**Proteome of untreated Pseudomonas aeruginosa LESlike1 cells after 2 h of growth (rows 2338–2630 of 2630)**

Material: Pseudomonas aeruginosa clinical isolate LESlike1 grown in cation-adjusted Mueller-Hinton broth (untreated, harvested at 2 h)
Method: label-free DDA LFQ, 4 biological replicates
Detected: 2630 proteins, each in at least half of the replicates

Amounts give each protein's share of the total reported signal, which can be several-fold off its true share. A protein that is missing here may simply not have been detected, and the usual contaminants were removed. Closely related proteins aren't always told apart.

Rank	Symbol	Description	Share (ppm)
2338	PA2366	Uricase PuuD	3.7
2339	PA3895	Probable transcriptional regulator	3.7
2340	PA5471	3'-phosphate/5'-hydroxy nucleic acid ligase	3.7
2341	PA4323	DUF58 domain-containing protein	3.7
2342	aat	Leucyl/phenylalanyl-tRNA--protein transferase	3.7
2343	PA3856	SnoaL-like domain-containing protein	3.7
2344	cysT	Sulfate transport system permease protein CysT	3.7
2345	PA0657	Uncharacterized AAA domain-containing protein ycf46	3.7
2346	PA0799	Probable helicase	3.6
2347	PA3094	Probable transcriptional regulator	3.6
2348	PA3956	VOC domain-containing protein	3.6
2349	dgcP	Diguanylate cyclase DgcP	3.6
2350	cysW	Sulfate transport system permease protein CysW	3.6
2351	PA0115	Protein ElaA	3.6
2352	metE	5-methyltetrahydropteroyltriglutamate--homocysteine methyltransferase	3.5
2353	narL	Two-component response regulator NarL	3.5
2354	PA2330	Acyl-CoA dehydrogenase/oxidase N-terminal domain-containing protein	3.5
2355	PA2419	Probable hydrolase	3.5
2356	PA1831	Histidine phosphatase family protein	3.5
2357	PA1591	DUF599 family protein	3.5
2358	PA3483	DUF4349 domain-containing protein	3.5
2359	PA4535	DUF1780 domain-containing protein	3.4
2360	PA2737	HTH merR-type domain-containing protein	3.4
2361	UPI000188FFC0		3.4
2362	PA0623	Probable bacteriophage protein	3.4
2363	opdH	Cis-aconitate porin OpdH	3.4
2364	PA4705	Haem-binding uptake Tiki superfamily ChaN domain-containing protein	3.4
2365	PA4359	Ferrous iron transporter FeoA-like domain-containing protein	3.4
2366	dusC	tRNA-dihydrouridine(16) synthase	3.4
2367	PA2063	T6SS Phospholipase effector Tle1-like catalytic domain-containing protein	3.4
2368	PA4492	DUF2135 domain-containing protein	3.4
2369	pcrD	Type III secretory apparatus protein PcrD	3.4
2370	PA1513	Urate oxidase N-terminal domain-containing protein	3.3
2371	mtgA	Biosynthetic peptidoglycan transglycosylase	3.3
2372	PA5220	Uncharacterized protein	3.3
2373	PA2816	Uncharacterized protein	3.3
2374	ohrR	OhrR	3.3
2375	PA3827	LPS export ABC transporter permease LptG	3.3
2376	braE	High-affinity branched-chain amino acid transport system permease protein BraE	3.3
2377	pilA	Type IV major pilin protein PilA	3.3
2378	uppP	Undecaprenyl-diphosphatase	3.3
2379	PA2534	Probable transcriptional regulator	3.3
2380	PA2633	Uncharacterized protein	3.3
2381	tssA1	Type VI secretion system component TssA1	3.3
2382	ubiC	Probable chorismate pyruvate-lyase	3.2
2383	PA1333	Lipoprotein	3.2
2384	PA2539	Tyrosine specific protein phosphatases domain-containing protein	3.2
2385	PA1607	HTH hxlR-type domain-containing protein	3.2
2386	exsD	Transcriptional antiactivator ExsD	3.2
2387	PA1669	Type VI secretion system membrane subunit TssM	3.2
2388	ptrB	Repressor, PtrB	3.2
2389	ftsQ	Cell division protein FtsQ	3.2
2390	PA4734	ER-bound oxygenase mpaB/mpaB'/Rubber oxygenase catalytic domain-containing protein	3.1
2391	PA2580	NADPH:quinone oxidoreductase MdaB	3.1
2392	folB	7,8-dihydroneopterin aldolase	3.1
2393	PA3920	P-type Cu(2+) transporter	3.1
2394	gpuA	Guanidinopropionase	3.1
2395	PA2747	DUF3509 domain-containing protein	3.1
2396	PA3287	Putative ankyrin repeat protein PA3287	3.1
2397	PA2184	Uncharacterized protein	3.1
2398	PA5524	2,3-dihydroxy-2,3-dihydro-p-cumate dehydrogenase	3.1
2399	csd	Probable cysteine desulfurase	3.1
2400	PA1940	catalase	3
2401	PA0361	Glutathione hydrolase proenzyme	3
2402	PA0386	Heme chaperone HemW	3
2403	PA0236	Probable transcriptional regulator	3
2404	opdO	Pyroglutatmate porin OpdO	3
2405	PA3197	SMC-Scp complex subunit ScpB	3
2406	mutY	Adenine DNA glycosylase	3
2407	pxpA3	5-oxoprolinase subunit A 3	3
2408	pqqB	Coenzyme PQQ synthesis protein B	3
2409	hcnC	Hydrogen cyanide synthase subunit HcnC	3
2410	PA4155	Luciferase-like domain-containing protein	3
2411	PA1604	Uncharacterized protein	3
2412	glmR	GlmR transcriptional regulator	3
2413	sfsA	Sugar fermentation stimulation protein homolog	3
2414	flgG	Flagellar basal-body rod protein FlgG	2.9
2415	pslD	PslD	2.9
2416	PA2176	NAD-dependent epimerase	2.9
2417	PA0319	DNA-binding protein	2.9
2418	UPI000188FF0C		2.9
2419	UPI000188FE58		2.9
2420	PA2789	Transmembrane protein	2.9
2421	PA2535	Probable oxidoreductase	2.9
2422	PA3346	Probable two-component response regulator	2.9
2423	PA1051	Probable transporter	2.9
2424	PA0076	Type VI secretion system-associated protein TagF	2.9
2425	dauA	FAD-dependent catabolic D-arginine dehydrogenase DauA	2.9
2426	UPI00000BF322		2.9
2427	PA2543	Translocation and assembly module subunit TamA	2.8
2428	PA1926	YcaO domain-containing protein	2.8
2429	PA0644	Uncharacterized protein	2.8
2430	PA3081	DUF1329 domain-containing protein	2.8
2431	PA3133	Probable transcriptional regulator	2.8
2432	PA5006	Serine/threonine protein kinase	2.8
2433	tssK1	Type VI secretion system baseplate component TssK1	2.8
2434	PA2481	Cytochrome c domain-containing protein	2.8
2435	PA0855	DUF2804 domain-containing protein	2.8
2436	PA2213	Probable porin	2.8
2437	PA2764	AB hydrolase-1 domain-containing protein	2.8
2438	pslC	dTDP-Rha:alpha-D-Gal-diphosphoundecaprenol alpha-1,3-rhamnosyltransferase	2.8
2439	eagT6	Effector EagT6	2.8
2440	PA3739	Probable sodium/hydrogen antiporter	2.8
2441	PA2162	Probable glycosyl hydrolase	2.8
2442	PA3330	Probable short chain dehydrogenase	2.7
2443	rbsK	Ribokinase	2.7
2444	PA0563	DUF805 domain-containing protein	2.7
2445	PA1741	GST N-terminal domain-containing protein	2.7
2446	PA1296	Probable 2-hydroxyacid dehydrogenase	2.7
2447	nirJ	Pre-heme d1 synthase	2.7
2448	roxS	histidine kinase	2.7
2449	tsi3	Immune protein Tsi3	2.7
2450	napA	Periplasmic nitrate reductase	2.7
2451	PA5115	Methyltransferase domain-containing protein	2.7
2452	ubiX	Flavin prenyltransferase UbiX	2.7
2453	PA0553	Uncharacterized protein	2.6
2454	PA2332	Probable transcriptional regulator	2.6
2455	PA2010	Probable transcriptional regulator	2.6
2456	PA5430	Uncharacterized protein	2.6
2457	PA0126	Lipoprotein	2.6
2458	PA1164	tRNA threonylcarbamoyladenosine dehydratase	2.6
2459	pilS	Sensor protein kinase PilS	2.6
2460	UPI000188FF12		2.6
2461	PA0128	Protein YjdM	2.6
2462	PA4223	Probable ATP-binding component of ABC transporter	2.6
2463	PA3853	Chloramphenicol acetyltransferase	2.6
2464	PA0910	Phage neck terminator protein gp12-like domain-containing protein	2.6
2465	UPI000188FD32		2.6
2466	PA3321	Probable transcriptional regulator	2.6
2467	PA2735	site-specific DNA-methyltransferase (adenine-specific)	2.5
2468	PA0479	Probable transcriptional regulator	2.5
2469	fha1	Fha1	2.5
2470	pitA	L-methionine sulfoximine/L-methionine sulfone acetyltransferase	2.5
2471	gluQ	Glutamyl-Q tRNA(Asp) synthetase	2.5
2472	PA2270	Probable transcriptional regulator	2.5
2473	PA1367	PhzF family phenazine biosynthesis protein	2.5
2474	PA1657	Type VI secretion system contractile sheath small subunit	2.5
2475	PA1234	Thioredoxin family protein	2.5
2476	PA4291	Beta-ketoadipyl CoA thiolase	2.5
2477	dhcR	DhcR, transcriptional regulator	2.5
2478	bkdR	Bkd operon transcriptional regulator	2.5
2479	PA0116	HTH hxlR-type domain-containing protein	2.5
2480	nirF	Protein NirF	2.5
2481	PA0072	Uncharacterized protein	2.5
2482	UPI0000E8CF49		2.5
2483	pcaB	3-carboxy-cis,cis-muconate cycloisomerase	2.5
2484	phnB	Anthranilate synthase component 2, pyocyanine specific	2.5
2485	tsi4	Immune protein Tsi4	2.5
2486	PA4182	FMN-binding negative transcriptional regulator	2.4
2487	vgrG1c	Type VI secretion system spike protein VgrG1c	2.4
2488	UPI000188FACA		2.4
2489	PA1166	Dienelactone hydrolase domain-containing protein	2.4
2490	wbpE	UDP-2-acetamido-2-deoxy-3-oxo-D-glucuronate aminotransferase	2.4
2491	PA0305	Penicillin acylase family protein	2.4
2492	PA2406	Periplasmic protein	2.4
2493	PA3855	Glutathione S-transferase family protein	2.3
2494	PA3789	PepSY domain-containing protein	2.3
2495	PA5504	D-methionine ABC transporter membrane protein	2.3
2496	PA0062	Lipoprotein	2.3
2497	PA0622	Probable bacteriophage protein	2.3
2498	tssF1	Type VI secretion system component TssF1	2.3
2499	UPI000188FCA1		2.3
2500	PA0741	NAD(P)-binding domain-containing protein	2.3
2501	exoT	Exoenzyme T	2.3
2502	UPI000188FCA2		2.3
2503	wspR	diguanylate cyclase	2.3
2504	PA1123	PA1123-like domain-containing protein	2.3
2505	PA2651	AI-2E family transporter	2.3
2506	cspD	Cold shock-like protein CspD	2.3
2507	PA0911	Uncharacterized protein	2.3
2508	rmd	GDP-6-deoxy-D-mannose reductase	2.3
2509	PA4788	MaoC-like domain-containing protein	2.3
2510	PA5370	Probable major facilitator superfamily (MFS) transporter	2.2
2511	PA1126	DUF4234 domain-containing protein	2.2
2512	PA2557	Probable AMP-binding enzyme	2.2
2513	hcnB	Hydrogen cyanide synthase subunit HcnB	2.2
2514	PA0328	Autotransporter domain-containing protein	2.2
2515	glgP	Alpha-1,4 glucan phosphorylase	2.2
2516	PA1808	Probable permease of ABC transporter	2.2
2517	PA1299	UPF0260 protein PA1299	2.2
2518	PA3423	Probable transcriptional regulator	2.2
2519	ureA	Urease subunit gamma	2.2
2520	PA5545	C4-dicarboxylate ABC transporter	2.2
2521	earP	Protein-arginine rhamnosyltransferase	2.2
2522	PA5186	Probable iron-containing alcohol dehydrogenase	2.2
2523	UPI0003D61728		2.2
2524	PA1357	YbaK/aminoacyl-tRNA synthetase-associated domain-containing protein	2.2
2525	pcrV	Type III secretion protein PcrV	2.2
2526	PA4987	Probable transcriptional regulator	2.2
2527	PA1500	Probable oxidoreductase	2.2
2528	cobC	Threonine-phosphate decarboxylase	2.1
2529	pprB	Two-component response regulator PprB	2.1
2530	PA2708	DUF748 domain-containing protein	2.1
2531	PA2778	Peptidase C39-like domain-containing protein	2.1
2532	anvM	Anaerobic and virulence modulator AnvM	2.1
2533	pilI	Protein PilI	2.1
2534	hmp	Flavohemoprotein	2.1
2535	PA0847	Diguanylate cyclase	2.1
2536	ccoN2	cytochrome-c oxidase	2.1
2537	UPI000188FE5A		2.1
2538	PA3961	Probable ATP-dependent helicase	2
2539	tatC	Sec-independent protein translocase protein TatC	2
2540	PA3317	Outer membrane lipoprotein	2
2541	PA4321	DUF4350 domain-containing protein	2
2542	PA1603	Probable transcriptional regulator	2
2543	tse2	Toxin Tse2	2
2544	PA0851	Tryptophan synthase beta chain-like PALP domain-containing protein	2
2545	PA0404	Putative pre-16S rRNA nuclease	2
2546	mexB	Multidrug resistance protein MexB	1.9
2547	truD	tRNA pseudouridine synthase D	1.9
2548	PA4380	histidine kinase	1.9
2549	PA5406	Cell division protein ZapB	1.9
2550	PA5299	Acetyl-CoA hydrolase/transferase C-terminal domain-containing protein	1.9
2551	PA2682	Dienelactone hydrolase family protein	1.9
2552	PA5456	Glycosyltransferase	1.9
2553	PA1929	DUF7660 domain-containing protein	1.9
2554	PA4375	Probable Resistance-Nodulation-Cell Division (RND) efflux transporter	1.9
2555	PA4398	histidine kinase	1.9
2556	PA2066	DUF218 domain-containing protein	1.9
2557	PA3075	DUF7939 domain-containing protein	1.9
2558	allA	Ureidoglycolate lyase	1.9
2559	PA3054	Peptidase M14 domain-containing protein	1.9
2560	PA0536	TPM domain-containing protein	1.8
2561	folM	Dihydromonapterin reductase	1.8
2562	PA0012	PilZ domain-containing protein	1.8
2563	PA3883	Probable short-chain dehydrogenase	1.8
2564	wbpA	UDP-N-acetyl-D-glucosamine 6-dehydrogenase	1.8
2565	PA0876	Probable transcriptional regulator	1.8
2566	PA0461	Phospholipid/glycerol acyltransferase domain-containing protein	1.8
2567	PA5208	TIGR00153 family protein	1.8
2568	popD	Translocator outer membrane protein PopD	1.8
2569	phnA	Anthranilate synthase component 1, pyocyanine specific	1.8
2570	PA5154	Probable permease of ABC transporter	1.8
2571	PA1994	Glycolipid-binding domain-containing protein	1.8
2572	PA3727	phospholipase D	1.8
2573	pmtA	Phospholipid methyltransferase	1.8
2574	dusB	tRNA-dihydrouridine synthase B	1.7
2575	PA2720	Uncharacterized protein	1.7
2576	PA4709	Probable hemin degrading factor	1.7
2577	PA4571	Probable cytochrome c	1.7
2578	PA3415	Dihydrolipoamide acetyltransferase component of pyruvate dehydrogenase complex	1.7
2579	pncB1	Nicotinate phosphoribosyltransferase 1	1.7
2580	PA3322	HTH merR-type domain-containing protein	1.7
2581	tla3	Type VI lipase adapter protein Tla3	1.6
2582	PA5473	PhoU domain-containing protein	1.6
2583	PA2824	histidine kinase	1.6
2584	PA0620	Probable bacteriophage protein	1.6
2585	pctB	Methyl-accepting chemotaxis protein PctB	1.6
2586	PA5247	UPF0178 protein PA5247	1.6
2587	PA0080	Type VI secretion system lipoprotein TssJ	1.6
2588	UPI00042E31E6		1.6
2589	PA2841	Enoyl-CoA hydratase EchA19	1.6
2590	PA0071	Sulfatase-modifying factor enzyme-like domain-containing protein	1.6
2591	PA0047	Lipoprotein	1.5
2592	PA2567	Cyclic di-GMP phosphodiesterase PA2567	1.5
2593	PA1407	S-adenosylmethionine-dependent methyltransferase domain-containing protein	1.5
2594	PA5526	Lipoprotein YgdI/YgdR-like SH3-like domain-containing protein	1.5
2595	rrmA	rRNA methyltransferase	1.5
2596	PA1667	Type VI secretion system baseplate subunit TssK	1.5
2597	PA1418	Probable sodium:solute symport protein	1.5
2598	PA1745	Lipoprotein	1.5
2599	UPI0003D5FC5E		1.5
2600	hcnA	Hydrogen cyanide synthase subunit HcnA	1.4
2601	ampC	Beta-lactamase	1.4
2602	opmD	Probable outer membrane protein	1.4
2603	spuG	Polyamine transport protein PotH	1.4
2604	PA2695	DUF1615 domain-containing protein	1.4
2605	UPI0001890027		1.3
2606	PA4014	CidA/LrgA family protein	1.3
2607	PA2731	Uncharacterized protein	1.3
2608	PA3230	N-acetyltransferase	1.3
2609	PA1616	Phosphohistidine phosphatase SixA	1.3
2610	ntrB	Sensory histidine kinase/phosphatase NtrB	1.3
2611	mexH	Probable Resistance-Nodulation-Cell Division (RND) efflux membrane fusion protein	1.2
2612	PA3332	Uncharacterized PhzA/B-like protein PA3332	1.2
2613	cobD	Cobalamin biosynthesis protein CobD	1.2
2614	quiC1	3-dehydroshikimate dehydratase	1.2
2615	pmpM	Multidrug resistance protein PmpM	1.2
2616	UPI0003D59687		1.2
2617	nosZ	Nitrous-oxide reductase	1.2
2618	PA4345	Lipid/polyisoprenoid-binding YceI-like domain-containing protein	1.2
2619	UPI0003D5F965		1.2
2620	PA3188	Probable permease of ABC sugar transporter	1.1
2621	pvdP	PvdP	1.1
2622	ansA	L-asparaginase I	1.1
2623	PA0736	DUF2157 domain-containing protein	1
2624	uraA	Uracil permease	1
2625	PA0626	Phage tail protein	0.97
2626	chiC	chitinase	0.96
2627	PA0633	Phage tail protein	0.95
2628	plpD	Patatin-like protein, PlpD	0.84
2629	PA2069	Probable carbamoyl transferase	0.82
2630	PA1545	Uncharacterized protein PA1545	0.74